# Pseudomonas aeruginosa yidC – Membrane protein insertase YidC

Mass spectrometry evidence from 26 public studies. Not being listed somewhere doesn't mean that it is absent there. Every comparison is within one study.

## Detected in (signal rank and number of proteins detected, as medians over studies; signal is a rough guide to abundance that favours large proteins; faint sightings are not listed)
- cultured cells (Pseudomonas aeruginosa with Pseudomonas phage phiKZ); #320 of 3000 (2 studies, 250 to 390)
- cultured cells; #480 of 2600 (21 studies, middle half 290 to 720)
- cultured cells (Pseudomonas aeruginosa with Pseudomonas phage WCHPA-P1); #610 of 3400 (1 study)
- intracellular in epithelial cells (Pseudomonas aeruginosa with Homo sapiens); #760 of 4200 (1 study)

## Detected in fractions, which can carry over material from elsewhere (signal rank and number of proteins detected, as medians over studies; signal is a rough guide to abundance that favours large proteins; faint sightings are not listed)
- cultured cells, extracellular vesicles; #270 of 1500 (2 studies, 160 to 380)
- cultured cells, membranes; #420 of 3600 (1 study)

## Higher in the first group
- Pseudomonas aeruginosa clinical isolate LESB58 grown in cation-adjusted Mueller-Hinton broth; carbenicillin (4 h) vs untreated 4 h control: 2.2× (n=4)
- Pseudomonas aeruginosa UCBPP-PA14 cells in MOPS minimal medium; nutrient-replete growth vs 48 h nitrogen starvation: 2.2× (n=4)

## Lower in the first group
- Pseudomonas aeruginosa PAO1 cells; 10 µM D3 vs DMSO: 1.5× (n=4)